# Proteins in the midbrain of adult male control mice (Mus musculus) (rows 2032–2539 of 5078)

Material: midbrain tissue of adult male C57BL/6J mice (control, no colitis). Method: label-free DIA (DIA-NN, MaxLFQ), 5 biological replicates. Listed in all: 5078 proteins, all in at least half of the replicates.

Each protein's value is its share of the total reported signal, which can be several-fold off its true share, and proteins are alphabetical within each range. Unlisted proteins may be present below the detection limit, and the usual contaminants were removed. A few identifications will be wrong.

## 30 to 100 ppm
- 1700037H04Rik (RIKEN cDNA 1700037H04 gene)
- Abcf1 (ATP-binding cassette sub-family F member 1)
- Abhd16a (Phosphatidylserine lipase ABHD16A)
- Abl2 (Tyrosine-protein kinase ABL2)
- Abraxas2 (BRISC complex subunit Abraxas 2)
- Abtb3 (Ankyrin repeat- and BTB/POZ domain-containing protein 3)
- Acap2 (Arf-GAP with coiled-coil, ANK repeat and PH domain-containing protein 2)
- Acbd3 (Golgi resident protein GCP60)
- Acsf3 (Malonate--CoA ligase ACSF3, mitochondrial)
- Acsl1 (Long-chain-fatty-acid--CoA ligase 1)
- Acsl3 (Fatty acid CoA ligase Acsl3)
- Acss2 (Acetyl-coenzyme A synthetase, cytoplasmic)
- Adap1 (ArfGAP with dual PH domains 1)
- Adi1 (Acireductone dioxygenase)
- Aftph (Aftiphilin)
- Agap2 (Arf-GAP with GTPase, ANK repeat and PH domain-containing protein 2)
- Agfg2 (Arf-GAP domain and FG repeat-containing protein 2)
- Ago1 (Protein argonaute-1)
- Ago2 (Protein argonaute-2)
- Agpat3 (1-acyl-sn-glycerol-3-phosphate acyltransferase gamma)
- Ahnak (AHNAK nucleoprotein (desmoyokin))
- Aip (AH receptor-interacting protein)
- Ak2 (Adenylate kinase 2, mitochondrial)
- Akap10 (A-kinase anchor protein 10, mitochondrial)
- Akap5 (A-kinase anchor protein 5)
- Alcam (CD166 antigen)
- Aldh16a1 (Aldehyde dehydrogenase family 16 member A1)
- Aldh3a2 (Aldehyde dehydrogenase family 3 member A2)
- Amt (Aminomethyltransferase, mitochondrial)
- Ankfy1 (Rabankyrin-5)
- Anks1b (Ankyrin repeat and sterile alpha motif domain-containing protein 1B)
- Anxa11 (Annexin A11)
- Ap3b1 (AP-3 complex subunit beta-1)
- Apmap (Adipocyte plasma membrane-associated protein)
- App (Amyloid-beta precursor protein)
- Aqp4 (Aquaporin-4)
- Arfgap2 (ADP-ribosylation factor GTPase-activating protein 2)
- Arfgap3 (ADP-ribosylation factor GTPase-activating protein 3)
- Arfgef2 (Brefeldin A-inhibited guanine nucleotide-exchange protein 2)
- Arfgef3 (Brefeldin A-inhibited guanine nucleotide-exchange protein 3)
- Arhgap21 (Rho GTPase-activating protein 21)
- Arhgap26 (Rho GTPase-activating protein 26)
- Arhgap27 (Rho GTPase-activating protein 27)
- Arhgap32 (Rho GTPase-activating protein 32)
- Arhgap6 (Rho GTPase-activating protein 6)
- Arhgef11 (Rho guanine nucleotide exchange factor (GEF) 11)
- Arhgef17 (Rho guanine nucleotide exchange factor 17)
- Arih2 (E3 ubiquitin-protein ligase ARIH2)
- Armc8 (Armadillo repeat-containing protein 8)
- Armh3 (Armadillo-like helical domain-containing protein 3)
- Arpin (Arpin)
- As3mt (Arsenite methyltransferase)
- Asap2 (Arf-GAP with SH3 domain, ANK repeat and PH domain-containing protein 2)
- Atg2b (Autophagy-related protein 2 homolog B)
- Atg9a (Autophagy-related protein 9A)
- Atp1b2 (Sodium/potassium-transporting ATPase subunit beta-2)
- Babam2 (BRISC and BRCA1-A complex member 2)
- Bag5 (BAG family molecular chaperone regulator 5)
- Basp1 (Brain acid soluble protein 1)
- BC017158 (cDNA sequence BC017158)
- Bcar1 (Breast cancer anti-estrogen resistance protein 1)
- Bcl2l1 (Bcl-2-like protein 1)
- Bcr (Breakpoint cluster region protein)
- Bltp3b (Bridge-like lipid transfer protein family member 3B)
- Bpgm (Bisphosphoglycerate mutase)
- Cab39l (Calcium-binding protein 39-like)
- Cachd1 (VWFA and cache domain-containing protein 1)
- Cad (Multifunctional protein CAD)
- Camsap1 (Calmodulin-regulated spectrin-associated protein 1)
- Camsap3 (Calmodulin-regulated spectrin-associated protein 3)
- Cars2 (Probable cysteine--tRNA ligase, mitochondrial)
- Cast (Calpastatin)
- Castor2 (Cytosolic arginine sensor for mTORC1 subunit 2)
- Cbl (E3 ubiquitin-protein ligase CBL)
- Cbx5 (Chromobox protein homolog 5)
- Cc2d1b (Coiled-coil and C2 domain-containing protein 1B)
- Ccdc50 (Coiled-coil domain-containing protein 50)
- Ccdc88a (Girdin)
- Ccdc92 (Coiled-coil domain-containing protein 92)
- Cd82 (CD82 antigen)
- Cdc16 (Cell division cycle protein 16 homolog)
- Cdh2 (Cadherin-2)
- Cdk14 (Cyclin-dependent kinase 14)
- Cdk16 (Cyclin-dependent kinase 16)
- Cdk18 (Cyclin-dependent kinase 18)
- Cfap20 (Cilia- and flagella-associated protein 20)
- Cfap36 (Cilia- and flagella-associated protein 36)
- Chat (Choline O-acetyltransferase)
- Chga (Chromogranin-A)
- Clec16a (Protein CLEC16A)
- Clic1 (Chloride intracellular channel protein 1)
- Clns1a (Methylosome subunit pICln)
- Clvs2 (Clavesin-2)
- Cmtr1 (Cap-specific mRNA (nucleoside-2'-O-)-methyltransferase 1)
- Cnot1 (CCR4-NOT transcription complex subunit 1)
- Cnot10 (CCR4-NOT transcription complex subunit 10)
- Cnot3 (CCR4-NOT transcription complex subunit 3)
- Cnpy2 (Protein canopy homolog 2)
- Cnst (Consortin)
- Cntnap2 (Contactin-associated protein-like 2)
- Cog5 (Conserved oligomeric Golgi complex subunit 5)
- Commd7 (COMM domain-containing protein 7)
- Commd9 (COMM domain-containing protein 9)
- Cops8 (COP9 signalosome complex subunit 8)
- Coq8a (Atypical kinase COQ8A, mitochondrial)
- Cpne3 (Copine-3)
- Cpt1c (Palmitoyl thioesterase CPT1C)
- Crocc (Rootletin)
- Crppa (D-ribitol-5-phosphate cytidylyltransferase)
- Cryab (Alpha-crystallin B chain)
- Cryl1 (Lambda-crystallin homolog)
- Ctbp2 (C-terminal-binding protein 2)
- Ctdp1 (RNA polymerase II subunit A C-terminal domain phosphatase)
- Cth (Cystathionine gamma-lyase)
- Ctif (CBP80/20-dependent translation initiation factor)
- Ctnnb1 (Catenin beta-1)
- Ctnnd2 (Catenin delta-2)
- Ctps2 (CTP synthase 2)
- Ctsz (Cathepsin Z)
- Cttnbp2 (Cortactin-binding protein 2)
- Cul4a (Cullin-4A)
- Cuta (Protein CutA)
- Cyb5r3 (NADH-cytochrome b5 reductase 3)
- D17h6s53e (Uncharacterized protein C6orf47 homolog)
- Dcaf7 (DDB1- and CUL4-associated factor 7)
- Dcun1d1 (DCN1-like protein 1)
- Ddhd1 (Phospholipase DDHD1)
- Dennd4b (DENN domain-containing protein 4B)
- Dffa (DNA fragmentation factor subunit alpha)
- Dhcr7 (7-dehydrocholesterol reductase)
- Dhrs1 (Dehydrogenase/reductase SDR family member 1)
- Dhrs4 (Dehydrogenase/reductase SDR family member 4)
- Dhrs7 (Dehydrogenase/reductase SDR family member 7)
- Dhx9 (ATP-dependent RNA helicase A)
- Diaph1 (Protein diaphanous homolog 1)
- Diaph2 (Protein diaphanous homolog 2)
- Dnaja3 (DnaJ homolog subfamily A member 3, mitochondrial)
- Dnajb6 (DnaJ homolog subfamily B member 6)
- Dock1 (Dedicator of cytokinesis protein 1)
- Dock7 (Dedicator of cytokinesis protein 7)
- Dpm1 (Dolichol-phosphate mannosyltransferase subunit 1)
- Dpp7 (Dipeptidyl peptidase 2)
- Drg1 (Developmentally-regulated GTP-binding protein 1)
- Dusp28 (Dual specificity phosphatase 28)
- Echdc2 (Enoyl-CoA hydratase domain-containing protein 2, mitochondrial)
- Edc4 (Enhancer of mRNA-decapping protein 4)
- Eefsec (Selenocysteine-specific elongation factor)
- Ehd1 (EH domain-containing protein 1)
- Ehd2 (EH domain-containing protein 2)
- Eif2b3 (Eukaryotic translation initiation factor 2B, subunit 3)
- Eif2b4 (Translation initiation factor eIF2B subunit delta)
- Eif5a2 (Eukaryotic translation initiation factor 5A-2)
- Eipr1 (EARP and GARP complex-interacting protein 1)
- Elac1 (Zinc phosphodiesterase ELAC protein 1)
- Elmo1 (Engulfment and cell motility protein 1)
- Elp4 (Elongator complex protein 4)
- Emc2 (ER membrane protein complex subunit 2)
- Esd (S-formylglutathione hydrolase)
- Etnk1 (Ethanolamine kinase 1)
- Evl (Ena/VASP-like protein)
- Exoc4 (Exocyst complex component 4)
- Exosc6 (Exosome complex component MTR3)
- Exosc9 (Exosome complex component RRP45)
- Ezr (Ezrin)
- Faf2 (FAS-associated factor 2)
- FAM120A (Constitutive coactivator of PPAR-gamma-like protein 1)
- Farp1 (FERM, ARHGEF and pleckstrin domain-containing protein 1)
- Fbxo6 (F-box only protein 6)
- Fchsd2 (F-BAR and double SH3 domains protein 2)
- Fdx2 (Ferredoxin-2, mitochondrial)
- Fga (Fibrinogen alpha chain)
- Flad1 (FAD synthase)
- Flot1 (Flotillin-1)
- Fnbp1l (Formin-binding protein 1-like)
- Fsd1l (FSD1-like protein)
- G3bp1 (Ras GTPase-activating protein-binding protein 1)
- Gale (UDP-glucose 4-epimerase)
- Garem1 (GRB2-associated and regulator of MAPK protein)
- Gatb (Glutamyl-tRNA(Gln) amidotransferase subunit B, mitochondrial)
- Gba2 (Non-lysosomal glucosylceramidase)
- Gbf1 (Golgi-specific brefeldin A-resistance guanine nucleotide exchange factor 1)
- Gcc1 (GRIP and coiled-coil domain-containing protein 1)
- Gdap1 (Ganglioside-induced differentiation-associated protein 1)
- Gde1 (Glycerophosphodiester phosphodiesterase 1)
- Gdpd1 (Lysophospholipase D GDPD1)
- Gemin5 (Gem-associated protein 5)
- Gfus (GDP-L-fucose synthase)
- Gga3 (ADP-ribosylation factor-binding protein GGA3)
- Gm16286 (Predicted gene 16286)
- Gmpr (GMP reductase 1)
- Gnai2 (Guanine nucleotide-binding protein G(i) subunit alpha-2)
- Golga3 (Golgin subfamily A member 3)
- Gopc (Golgi-associated PDZ and coiled-coil motif-containing protein)
- Gpr158 (Metabotropic glycine receptor)
- Gprin1 (G protein-regulated inducer of neurite outgrowth 1)
- Gpsm1 (G-protein-signaling modulator 1)
- Grk3 (G protein-coupled receptor kinase 3)
- Gspt1 (Eukaryotic peptide chain release factor GTP-binding subunit ERF3A)
- Gtf2i (General transcription factor II-I)
- Gtpbp1 (GTP-binding protein 1)
- Gucy1a2 (Guanylate cyclase 1, soluble, alpha 2)
- H2ac20/Hist2h2aa1 (Histone H2A type 2-C)
- Hace1 (E3 ubiquitin-protein ligase HACE1)
- Hars2 (Histidine--tRNA ligase, mitochondrial)
- Hdac11 (Histone deacetylase 11)
- Hikeshi (Protein Hikeshi)
- Hlcs (Biotin--protein ligase)
- Hm13 (Signal peptide peptidase)
- Hmox2 (Heme oxygenase 2)
- Hnrnpul1 (Heterogeneous nuclear ribonucleoprotein U-like protein 1)
- Hspa12b (Heat shock 70 kDa protein 12B)
- Htra2 (Serine protease HTRA2, mitochondrial)
- Hypk (Huntingtin-interacting protein K)
- Ift22 (Intraflagellar transport protein 22 homolog)
- Ilf3 (Interleukin enhancer-binding factor 3)
- Impa2 (Inositol monophosphatase 2)
- Iqcb1 (IQ calmodulin-binding motif-containing protein 1)
- Iqsec3 (IQ motif and SEC7 domain-containing protein 3)
- Jakmip3 (Janus kinase and microtubule-interacting protein 3)
- Klc4 (Kinesin light chain 4)
- Ksr1 (Kinase suppressor of Ras 1)
- L1cam (Neural cell adhesion molecule L1)
- Lactb2 (Endoribonuclease LACTB2)
- Lamp1 (Lysosome-associated membrane glycoprotein 1)
- Lamp5 (Lysosome-associated membrane glycoprotein 5)
- Larp6 (La-related protein 6)
- Larp7 (La-related protein 7)
- Lars2 (Probable leucine--tRNA ligase, mitochondrial)
- Ldah (Lipid droplet-associated hydrolase)
- Lgi1 (Leucine-rich glioma-inactivated protein 1)
- Limch1 (LIM and calponin homology domains-containing protein 1)
- Lman1 (Protein ERGIC-53)
- Lmnb1 (Lamin-B1)
- Lnpep (Leucyl-cystinyl aminopeptidase)
- Lrrc57 (Leucine-rich repeat-containing protein 57)
- Lrrc59 (Leucine-rich repeat-containing protein 59)
- Mad1l1 (Mitotic spindle assembly checkpoint protein MAD1)
- Maea (E3 ubiquitin-protein transferase MAEA)
- Maoa (Amine oxidase [flavin-containing] A)
- Maob (Amine oxidase [flavin-containing] B)
- Map2k2 (Dual specificity mitogen-activated protein kinase kinase 2)
- Map2k7 (Dual specificity mitogen-activated protein kinase kinase 7)
- Map4k2 (Mitogen-activated protein kinase kinase kinase kinase 2)
- Map6d1 (MAP6 domain-containing protein 1)
- Mapk8 (Mitogen-activated protein kinase 8)
- Mapk8ip3 (C-Jun-amino-terminal kinase-interacting protein 3)
- Mark2 (Serine/threonine-protein kinase MARK2)
- Mast1 (Microtubule-associated serine/threonine-protein kinase 1)
- Matk (Megakaryocyte-associated tyrosine-protein kinase)
- Max (Protein max)
- Mcam (Cell surface glycoprotein MUC18)
- Mcmbp (Mini-chromosome maintenance complex-binding protein)
- Mdp1 (Magnesium-dependent phosphatase 1)
- Mecp2 (Methyl-CpG-binding protein 2)
- Mesd (LRP chaperone MESD)
- Mgll (Monoglyceride lipase)
- Mical1 ([F-actin]-monooxygenase MICAL1)
- Mindy2 (Ubiquitin carboxyl-terminal hydrolase MINDY-2)
- Mlycd (Malonyl-CoA decarboxylase, mitochondrial)
- Mpdu1 (Mannose-P-dolichol utilization defect 1 protein)
- Mpst (3-mercaptopyruvate sulfurtransferase)
- Mri1 (Methylthioribose-1-phosphate isomerase)
- Mrps23 (Small ribosomal subunit protein mS23)
- Mrps27 (Small ribosomal subunit protein mS27)
- Mrps30 (Large ribosomal subunit protein mL65)
- Mrtfb (Myocardin-related transcription factor B)
- Mtdh (Protein LYRIC)
- Mtrex (Exosome RNA helicase MTR4)
- Mvp (Major vault protein)
- Mydgf (Myeloid-derived growth factor)
- Nacc1 (Nucleus accumbens-associated protein 1)
- Nat8l (N-acetylaspartate synthetase)
- Ncbp1 (Nuclear cap-binding protein subunit 1)
- Ncbp2 (Nuclear cap-binding protein subunit 2)
- Nck2 (Cytoplasmic protein NCK2)
- Ncoa7 (Nuclear receptor coactivator 7)
- Ncs1 (Neuronal calcium sensor 1)
- Ndel1 (Nuclear distribution protein nudE-like 1)
- Ndufa13 (NADH dehydrogenase [ubiquinone] 1 alpha subcomplex subunit 13)
- Ndufa9 (NADH dehydrogenase [ubiquinone] 1 alpha subcomplex subunit 9, mitochondrial)
- Ndufaf7 (Protein arginine methyltransferase NDUFAF7, mitochondrial)
- Ndufb8 (NADH dehydrogenase [ubiquinone] 1 beta subcomplex subunit 8, mitochondrial)
- Ndufs3 (NADH dehydrogenase [ubiquinone] iron-sulfur protein 3, mitochondrial)
- Ndufs8 (NADH dehydrogenase [ubiquinone] iron-sulfur protein 8, mitochondrial)
- Necap2 (Adaptin ear-binding coat-associated protein 2)
- Nedd4l (E3 ubiquitin-protein ligase NEDD4-like)
- Nek1 (Serine/threonine-protein kinase Nek1)
- Nek7 (Serine/threonine-protein kinase Nek7)
- Nemf (Ribosome quality control complex subunit NEMF)
- Nit2 (Omega-amidase NIT2)
- Nme7 (Nucleoside diphosphate kinase homolog 7)
- Nmt2 (Glycylpeptide N-tetradecanoyltransferase 2)
- Nolc1 (Nucleolar and coiled-body phosphoprotein 1)
- Npl (N-acetylneuraminate lyase)
- Nsun2 (RNA cytosine C(5)-methyltransferase NSUN2)
- Nt5c3a (Cytosolic 5'-nucleotidase 3A)
- Nt5dc3 (5'-nucleotidase domain-containing protein 3)
- Nucb1 (Nucleobindin-1)
- Oga (Protein O-GlcNAcase)
- P33monox (Putative monooxygenase p33MONOX)
- Palm (Paralemmin-1)
- Papss2 (Bifunctional 3'-phosphoadenosine 5'-phosphosulfate synthase 2)
- Pars2 (Probable proline--tRNA ligase, mitochondrial)
- Pcnp (PEST proteolytic signal-containing nuclear protein)
- Pcyt1a (Choline-phosphate cytidylyltransferase A)
- Pdia4 (Protein disulfide-isomerase A4)
- Pdk1 ([Pyruvate dehydrogenase (acetyl-transferring)] kinase isozyme 1, mitochondrial)
- Pdp1 ([Pyruvate dehydrogenase [acetyl-transferring]]-phosphatase 1, mitochondrial)
- Pdpk1 (3-phosphoinositide-dependent protein kinase 1)
- Pds5b (Sister chromatid cohesion protein PDS5 homolog B)
- Pex5 (Peroxisomal targeting signal 1 receptor)
- Pfdn2 (Prefoldin subunit 2)
- Pgm2 (Phosphopentomutase)
- Pgm3 (Phosphoacetylglucosamine mutase)
- Phka1 (Phosphorylase b kinase regulatory subunit alpha, skeletal muscle isoform)
- Phkg1 (Phosphorylase b kinase gamma catalytic chain, skeletal muscle/heart isoform)
- Pick1 (PRKCA-binding protein)
- Pik3c3 (Phosphatidylinositol 3-kinase catalytic subunit type 3)
- Pik3cb (Phosphatidylinositol 4,5-bisphosphate 3-kinase catalytic subunit beta isoform)
- Pik3r2 (Phosphatidylinositol 3-kinase regulatory subunit beta)
- Pla2g15 (Lysosomal phospholipase A and acyltransferase)
- Pla2g4a (Cytosolic phospholipase A2)
- Plbd2 (Putative phospholipase B-like 2)
- Plcb3 (1-phosphatidylinositol 4,5-bisphosphate phosphodiesterase beta-3)
- Plcb4 (1-phosphatidylinositol 4,5-bisphosphate phosphodiesterase)
- Plin4 (Perilipin-4)
- Plpp3 (Phospholipid phosphatase 3)
- Pnck (Calcium/calmodulin-dependent protein kinase type 1B)
- Poldip2 (Polymerase delta-interacting protein 2)
- Polr2h (DNA-directed RNA polymerases I, II, and III subunit RPABC3)
- Pomgnt2 (Protein O-linked-mannose beta-1,4-N-acetylglucosaminyltransferase 2)
- Ppat (Amidophosphoribosyltransferase)
- Ppfia2 (Liprin-alpha-2)
- Ppip5k1 (Inositol hexakisphosphate and diphosphoinositol-pentakisphosphate kinase 1)
- Ppm1g (Protein phosphatase 1G)
- Ppp1r3f (Protein phosphatase 1 regulatory subunit 3F)
- Ppp4r3a (Serine/threonine-protein phosphatase 4 regulatory subunit 3A)
- Ppp6c (Serine/threonine-protein phosphatase 6 catalytic subunit)
- Ppp6r1 (Serine/threonine-protein phosphatase 6 regulatory subunit 1)
- Ppp6r2 (Serine/threonine-protein phosphatase 6 regulatory subunit 2)
- Pptc7 (Protein phosphatase PTC7 homolog)
- Prex1 (Phosphatidylinositol 3,4,5-trisphosphate-dependent Rac exchanger 1 protein)
- Prkag2 (5'-AMP-activated protein kinase subunit gamma-2)
- Prkra (Interferon-inducible double-stranded RNA-dependent protein kinase activator A)
- Prpf31 (U4/U6 small nuclear ribonucleoprotein Prp31)
- Prpf40a (Pre-mRNA-processing factor 40 homolog A)
- Prpf6 (Pre-mRNA-processing factor 6)
- Prpsap1 (Phosphoribosyl pyrophosphate synthase-associated protein 1)
- Prrt2 (Proline-rich transmembrane protein 2)
- Psmb8 (Proteasome subunit beta type-8)
- Psmd4 (26S proteasome non-ATPase regulatory subunit 4)
- Ptk2 (Focal adhesion kinase 1)
- Ptk2b (Protein-tyrosine kinase 2-beta)
- Ptprn (Receptor-type tyrosine-protein phosphatase-like N)
- Pts (6-pyruvoyl tetrahydrobiopterin synthase)
- Pum1 (Pumilio homolog 1)
- Q922M7 (Ashwin)
- QNG1 (Queuosine 5'-phosphate N-glycosylase/hydrolase)
- Rabep1 (Rab GTPase-binding effector protein 1)
- Ralgapa1 (Ral GTPase-activating protein subunit alpha-1)
- Ralgapb (Ral GTPase-activating protein subunit beta)
- Ralgps2 (Ras-specific guanine nucleotide-releasing factor RalGPS2)
- Ranbp10 (Ran-binding protein 10)
- Ranbp3 (Ran-binding protein 3)
- Ranbp9 (Ran-binding protein 9)
- Rasa1 (RAS p21 protein activator 1)
- Rasgrp2 (RAS guanyl-releasing protein 2)
- Rbbp6 (E3 ubiquitin-protein ligase RBBP6)
- Rbm10 (RNA-binding protein 10)
- Rbm14 (RNA-binding protein 14)
- Rbm25 (RNA-binding protein 25)
- Rbm26 (RNA-binding protein 26)
- Rbm3 (RNA-binding protein 3)
- Rbm8a (RNA-binding protein 8A)
- Rbp1 (Retinol-binding protein 1)
- Rbsn (Rabenosyn-5)
- Rcc1 (Regulator of chromosome condensation)
- Rcn1 (Reticulocalbin-1)
- Rem2 (GTP-binding protein REM 2)
- Reps2 (RalBP1-associated Eps domain-containing protein 2)
- Rhoa (Transforming protein RhoA)
- Rilpl1 (RILP-like protein 1)
- Rlbp1 (Retinaldehyde-binding protein 1)
- Rnf20 (E3 ubiquitin-protein ligase BRE1A)
- Rock1 (Rho-associated protein kinase 1)
- Rpa2 (Replication protein A 32 kDa subunit)
- Rpl10a (Large ribosomal subunit protein uL1)
- Rpl18a (Large ribosomal subunit protein eL20)
- Rpl3 (Large ribosomal subunit protein uL3)
- Rpl31 (Large ribosomal subunit protein eL31)
- Rpn1 (Dolichyl-diphosphooligosaccharide--protein glycosyltransferase subunit 1)
- Rprd1b (Regulation of nuclear pre-mRNA domain-containing protein 1B)
- Rps19 (Small ribosomal subunit protein eS19)
- Rps6ka5 (Ribosomal protein S6 kinase alpha-5)
- Rsu1 (Ras suppressor protein 1)
- RtcA (RNA 3'-terminal phosphate cyclase)
- Rtkn (Rhotekin)
- Rufy1 (RUN and FYVE domain-containing protein 1)
- Rwdd2a (RWD domain-containing protein 2A)
- Sae1 (SUMO-activating enzyme subunit 1)
- Samhd1 (Deoxynucleoside triphosphate triphosphohydrolase SAMHD1)
- Scamp3 (Secretory carrier-associated membrane protein 3)
- Scfd1 (Sec1 family domain-containing protein 1)
- Scp2 (Sterol carrier protein 2)
- Sec23b (Protein transport protein Sec23B)
- Sephs1 (Selenide, water dikinase 1)
- Septin2 (Septin-2)
- Sez6l (Seizure 6-like protein)
- Sf3a1 (Splicing factor 3A subunit 1)
- Sf3b6 (Splicing factor 3B subunit 6)
- Shc3 (SHC-transforming protein 3)
- Shtn1 (Shootin-1)
- Sipa1l1 (Signal-induced proliferation-associated 1-like protein 1)
- Slc1a3 (Excitatory amino acid transporter 1)
- Slc24a2 (Sodium/potassium/calcium exchanger 2)
- Slc6a9 (Sodium- and chloride-dependent glycine transporter 1)
- Slmap (Sarcolemmal membrane-associated protein)
- Smarca2 (SWI/SNF-related matrix-associated actin-dependent regulator of chromatin subfamily A member 2)
- Smarcb1 (SWI/SNF-related matrix-associated actin-dependent regulator of chromatin subfamily B member 1)
- Smarcc2 (SWI/SNF complex subunit SMARCC2)
- Smarce1 (SWI/SNF-related matrix-associated actin-dependent regulator of chromatin subfamily E member 1)
- Smc1a (Structural maintenance of chromosomes protein 1A)
- Smc3 (Structural maintenance of chromosomes protein 3)
- Smyd5 (Protein-lysine N-trimethyltransferase SMYD5)
- Snrk (SNF-related serine/threonine-protein kinase)
- Snrnp40 (U5 small nuclear ribonucleoprotein 40 kDa protein)
- Sorbs2 (Sorbin and SH3 domain-containing protein 2)
- Spast (Spastin)
- Spcs2 (Signal peptidase complex subunit 2)
- Spon1 (Spondin-1)
- Srgap1 (SLIT-ROBO Rho GTPase-activating protein 1)
- Srp54 (Signal recognition particle subunit SRP54)
- Srsf2 (Serine/arginine-rich splicing factor 2)
- Srsf5 (Serine/arginine-rich splicing factor 5)
- Ssr1 (Translocon-associated protein subunit alpha)
- Ssrp1 (FACT complex subunit SSRP1)
- Stam2 (Signal transducing adapter molecule 2)
- Stard5 (StAR-related lipid transfer protein 5)
- Stk25 (Serine/threonine-protein kinase 25)
- Strbp (Spermatid perinuclear RNA-binding protein)
- Strn3 (Striatin-3)
- Stxbp3 (Syntaxin-binding protein 3)
- Supv3l1 (ATP-dependent RNA helicase SUPV3L1, mitochondrial)
- Sv2c (Synaptic vesicle glycoprotein 2C)
- Syt12 (Synaptotagmin-12)
- Tab1 (TGF-beta-activated kinase 1 and MAP3K7-binding protein 1)
- Tacc1 (Transforming acidic coiled-coil-containing protein 1)
- Taok3 (Serine/threonine-protein kinase TAO3)
- Tbc1d13 (TBC1 domain family member 13)
- Tbc1d5 (TBC1 domain family member 5)
- Tcof1 (Treacle protein)
- Tecpr2 (Tectonin beta-propeller repeat-containing 2)
- Tecr (Very-long-chain enoyl-CoA reductase)
- Thrap3 (Thyroid hormone receptor-associated protein 3)
- Thtpa (Thiamine-triphosphatase)
- Tle1 (Transducin-like enhancer protein 1)
- Tmed2 (Transmembrane emp24 domain-containing protein 2)
- Tmed9 (Transmembrane emp24 domain-containing protein 9)
- Tmx4 (Thioredoxin-related transmembrane protein 4)
- Tnik (Traf2 and NCK-interacting protein kinase)
- Tp53bp1 (TP53-binding protein 1)
- Tpd52 (Tumor protein D52)
- Trappc10 (Trafficking protein particle complex subunit 10)
- Trappc8 (Trafficking protein particle complex 8)
- Trim32 (E3 ubiquitin-protein ligase TRIM32)
- Trim36 (E3 ubiquitin-protein ligase Trim36)
- Trip12 (E3 ubiquitin-protein ligase TRIP12)
- Trmt5 (tRNA (guanine(37)-N(1))-methyltransferase)
- Tsc1 (Hamartin)
- Ttbk1 (Tau-tubulin kinase 1)
- Ttc38 (Tetratricopeptide repeat protein 38)
- Ttl (Tubulin--tyrosine ligase)
- Ttpal (Alpha-tocopherol transfer protein-like)
- Tubgcp2 (Gamma-tubulin complex component 2)
- Txnl4a (Thioredoxin-like protein 4A)
- Ube2h (Ubiquitin-conjugating enzyme E2 H)
- Ube3c (Ubiquitin-protein ligase E3C)
- Ubr1 (E3 ubiquitin-protein ligase UBR1)
- Ubxn7 (UBX domain-containing protein 7)
- Ufc1 (Ubiquitin-fold modifier-conjugating enzyme 1)
- Uggt1 (UDP-glucose:glycoprotein glucosyltransferase 1)
- Ulk3 (Serine/threonine-protein kinase ULK3)
- Unc13a (Protein unc-13 homolog A)
- Upf3b (UPF3 regulator of nonsense transcripts homolog B (yeast))
- Uqcrfs1 (Cytochrome b-c1 complex subunit Rieske, mitochondrial)
- Urod (Uroporphyrinogen decarboxylase)
- Usp24 (Ubiquitin carboxyl-terminal hydrolase 24)
- Usp32 (Ubiquitin carboxyl-terminal hydrolase 32)
- Usp47 (Ubiquitin carboxyl-terminal hydrolase 47)
- Uvrag (UV radiation resistance-associated protein)
- Vps26c (Vacuolar protein sorting-associated protein 26C)
- Vps28 (Vacuolar protein sorting-associated protein 28 homolog)
- Vps35l (VPS35 endosomal protein-sorting factor-like)
- Vps8 (Vacuolar protein sorting-associated protein 8 homolog)
- Wdr45 (WD repeat domain phosphoinositide-interacting protein 4)
- Wdr45b (WD repeat domain phosphoinositide-interacting protein 3)
- Wdr48 (WD repeat-containing protein 48)
- Wrnip1 (ATPase WRNIP1)
- Yap1 (Transcriptional coactivator YAP1)
- Ylpm1 (YLP motif-containing protein 1)
- Zc3h7b (Zinc finger CCCH type-containing 7B)
- Zmym3 (Zinc finger MYM-type protein 3)
- Zyx (Zyxin)

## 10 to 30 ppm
- Cyld (Ubiquitin carboxyl-terminal hydrolase CYLD)
- Cyria (CYFIP-related Rac1 interactor A)
- Gmeb2 (Glucocorticoid modulatory element-binding protein 2)
- Gpt2 (Alanine aminotransferase 2)
- Hdac4 (Histone deacetylase 4)